**NDUFS3, NADH dehydrogenase [ubiquinone] iron-sulfur protein 3, mitochondrial in Bos taurus**

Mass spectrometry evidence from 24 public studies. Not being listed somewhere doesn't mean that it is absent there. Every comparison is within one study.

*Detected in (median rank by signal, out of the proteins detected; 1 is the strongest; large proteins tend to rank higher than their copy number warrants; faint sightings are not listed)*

- sperm; rank 270 of 1700 (3 studies, 200 to 430)
- embryo; rank 280 of 1700 (1 study)
- cerebral cortex; rank 250 of 1200 (1 study)
- kidney; rank 600 of 5200 (1 study)
- 8-12 cell embryo; rank 460 of 1600 (1 study)
- longissimus thoracis muscle; rank 280 of 600 (1 study)
- 4-6 cell embryo; rank 490 of 1600 (1 study)
- endometrial epithelial cells; rank 540 of 1700 (1 study)
- granulosa cells; rank 840 of 4100 (1 study)
- skeletal muscle; rank 420 of 940 (1 study)
- anterior pituitary; rank 890 of 3800 (1 study)
- blastocyst; rank 730 of 2200 (2 studies, 490 to 960)
- myoblasts; rank 1100 of 4800 (1 study)
- MDBK cells (Bos taurus with Caprine alphaherpesvirus 1); rank 1000 of 3100 (1 study)
- MDBK cells; rank 1000 of 3100 (1 study)
- rumen epithelium; rank 1100 of 3000 (1 study)
- corpus luteum; rank 890 of 1700 (1 study)
- cumulus cells; rank 1000 of 2100 (1 study)
- testis; rank 1600 of 4400 (1 study)
- arcuate nucleus; rank 1600 of 4300 (1 study)

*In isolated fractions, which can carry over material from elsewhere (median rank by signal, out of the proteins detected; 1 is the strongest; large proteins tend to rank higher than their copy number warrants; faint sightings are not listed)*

- heart, mitochondria; rank 74 of 3500 (1 study)
- retinal rod outer segment discs, membranes; rank 110 of 380 (1 study)
- rod outer segments, membranes; rank 500 of 2900 (1 study)
- oviduct, decellularized extracellular matrix; rank 600 of 2500 (1 study)

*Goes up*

- primary bovine myoblast lines derived from skeletal muscle and expanded in culture | conventional differentiation medium vs undifferentiated myoblasts in myoblast medium | 1.7× (n=2)

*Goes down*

- corpus luteum of German Fleckvieh dairy cows | pregnancy month >7 vs month 1-2 | 1.8× (n=8)